**Mus musculus Thyroid hormone-inducible hepatic protein (Thrsp)**

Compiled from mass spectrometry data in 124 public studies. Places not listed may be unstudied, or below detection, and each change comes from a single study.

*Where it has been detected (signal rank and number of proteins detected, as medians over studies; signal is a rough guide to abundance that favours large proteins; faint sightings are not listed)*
adipose tissue [rank 360 of 6500 (1 study)]
brown adipose tissue [rank 330 of 3800 (12 studies, middle half 240 to 550)]
subcutaneous white adipose tissue [rank 440 of 6100 (3 studies, 240 to 1200)]
3T3-L1 adipocytes [rank 330 of 2200 (1 study)]
gonadal adipose tissue [rank 840 of 6400 (1 study)]
liver [rank 1200 of 4800 (77 studies, middle half 850 to 1700)]
epididymal white adipose tissue [rank 1300 of 4800 (5 studies, 260 to 1700)]
hepatocytes [rank 1600 of 3900 (5 studies, 370 to 4300)]
subcutaneous adipose tissue [rank 2000 of 6200 (2 studies, 1500 to 2500)]
visceral adipose tissue [rank 2000 of 6300 (2 studies, 1900 to 2200)]
aorta [rank 1700 of 4200 (2 studies, 1400 to 1900)]
spinal cord stem cell cultures [rank 2300 of 7700 (1 study)]
skeletal muscle [rank 2400 of 5200 (4 studies, 1300 to 2400)]
thymus [rank 3300 of 7900 (2 studies, 1600 to 5000)]
kidney [rank 3900 of 9200 (2 studies, 3700 to 4100)]
sciatic nerve [rank 3400 of 6700 (4 studies, 2900 to 4700)]
back skin [rank 2500 of 3600 (1 study)]
mammary xenograft tumor (Homo sapiens with Mus musculus) [rank 3800 of 8100 (1 study)]
cerebellum [rank 3300 of 6000 (3 studies, 2900 to 4200)]
brain [rank 4200 of 8800 (2 studies, 3500 to 5000)]
gonadal white adipocytes [rank 4100 of 7600 (1 study)]
stomach [rank 4300 of 7700 (1 study)]
lung [rank 5100 of 8500 (2 studies, 4800 to 5400)]
hippocampal neurons [rank 5300 of 8000 (1 study)]

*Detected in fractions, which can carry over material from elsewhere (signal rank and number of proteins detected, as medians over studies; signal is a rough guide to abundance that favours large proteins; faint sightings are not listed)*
liver, nuclear extract [rank 740 of 6500 (1 study)]
kidney, nuclear extract [rank 1300 of 7200 (1 study)]
liver, cytoplasm [rank 1400 of 6600 (1 study)]
lung, nuclear extract [rank 1900 of 7400 (1 study)]

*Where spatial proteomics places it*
cytoplasm [liver]

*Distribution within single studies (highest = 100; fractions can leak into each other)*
liver 100, kidney 27, brain 19
gonadal adipose tissue 100, subcutaneous white adipose tissue 64, liver 14
sciatic nerve 100, dorsal root ganglion 16

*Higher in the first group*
aorta segments of adult male Ldlr-/- mice; angiotensin II infusion vs saline: 1.9-fold (n=48)
tibial bone marrow of adult male C57BL/6JCrl mice; adenine-induced chronic kidney disease vs control diet, both vehicle-treated: 4.2-fold (n=5)
hippocampus of mice; Nrf2 knockout vs wild type: 3.5-fold (n=6)
liver of male C57BL/6 mice; NPLC0393 vs no NPLC0393, both with CCl4: 2.1-fold (n=3)
pancreas of mice; cerulein-induced acute pancreatitis vs sham: 2.4-fold (n=6)
conditioned medium from ex vivo cultured perigonadal adipose tissue of adult male C57BL/6J mice; overfeeding-induced obesity vs ad libitum obesity: 2.1-fold (n=5)
subcutaneous white adipose tissue of male C57BL/6J mice; cold (5 °C) vs thermoneutral (30 °C), 3 weeks: 5.4-fold (n=5)
white adipose tissue of mice; 5% protein vs 20% protein diet, both high-carbohydrate, wild type: 3.7-fold (n=4)

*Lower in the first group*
3T3-L1 adipocytes differentiated in culture; Lactobacillus reuteri lysate vs untreated, day 8 of differentiation: 2.8-fold (n=4)
interscapular brown adipose tissue of mice; high-fat diet vs normal chow diet: 4.1-fold (n=4)
brown adipose tissue of mice; 12 weeks high-fat diet vs chow diet, in wild type: 2.5-fold (n=4)
brown adipose tissue of adult male C57BL/6J mice; diet-induced obesity (high-fat diet) vs normal chow control: 1.7-fold (n=6)
kidney of C57BL/6J mice; 4 weeks vs 1 week of age: 11-fold (n=10)
mitochondria isolated from liver of adult C3H/HeJ mice; DEN-induced tumor vs saline-treated liver: 23-fold (n=8)
liver of C57BL/6N-background mice; Apc/Smad4 intestinal cancer cachexia vs wild-type littermates, males: 1.6-fold (n=2)
liver of BALB/c nude mice; SEKI melanoma xenograft cachexia vs tumour-free controls, females: 1.9-fold (n=2)
liver of BALB/c nude mice; SEKI melanoma xenograft cachexia vs tumour-free controls, males: 1.6-fold (n=2)
liver of mice; CDAHFD vs regular chow: 11-fold (n=6)
liver of male C57BL/6 mice; CCl4 vs olive oil control: 2.9-fold (n=3)
liver of adult male C57BL/6J mice; high-fat diet alternating with ketogenic diet vs high-fat diet alone: 7.6-fold (n=2)
livers of adult female mice after 24 h fasting; hepatocyte Tsc1 knockout with RagA GTP vs wild type: 5-fold (n=4)
liver of mice; liver-specific Lonp1 knockout vs wild type: 38-fold (n=3)
cytoplasmic fraction of livers from 3-month-old C57BL/6 mice; hepatocyte-specific Atg7 knockout vs control: 5.2-fold
liver of adult male CD2F1 mice; C26 tumour-bearing cachexia vs PBS control, both vehicle-treated: 2.7-fold (n=4)
liver of mice; long-acting glucagon analogue vs vehicle, chow diet: quantified only in chow vehicle (n=4)
sciatic nerve of 4-week-old male mice; spared nerve injury vs sham surgery, 14 days after: 1.8-fold (n=6)
subcutaneous white adipose tissue of adult male C57BL/6 mice; high-fat diet vs control diet: 6.3-fold (n=6)
subcutaneous white adipose tissue of adult male C57BL/6 mice; high-fat diet in low responders vs control diet: 5.1-fold (n=5)
visceral white adipose tissue of adult male C57BL/6 mice; high-fat diet vs control diet: 4.2-fold (n=6)
visceral white adipose tissue of adult male C57BL/6 mice; high-fat diet in low responders vs control diet: 2.3-fold (n=6)

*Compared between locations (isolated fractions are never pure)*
Mus musculus; kidney vs brain: 1.4-fold higher (n=2)
Mus musculus nuclear extract; kidney vs liver, ZT4: 2-fold lower (n=3)
Mus musculus nuclear extract; kidney vs liver, ZT7: 5.2-fold lower (n=3)
Mus musculus nuclear extract; kidney vs liver, ZT10: 12-fold lower (n=3)
Mus musculus; liver vs brain: 5.3-fold higher (n=2)
Mus musculus nuclear extract; lung vs liver, ZT7: 5.1-fold lower (n=3)
Mus musculus nuclear extract; lung vs liver, ZT10: 15-fold lower (n=3)

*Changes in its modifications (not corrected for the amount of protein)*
T99 phosphorylation (Q62264): mouse 3T3-L1 adipocytes differentiated in culture; TNF vs untreated, both insulin-stimulated: 4.7-fold higher (n=4)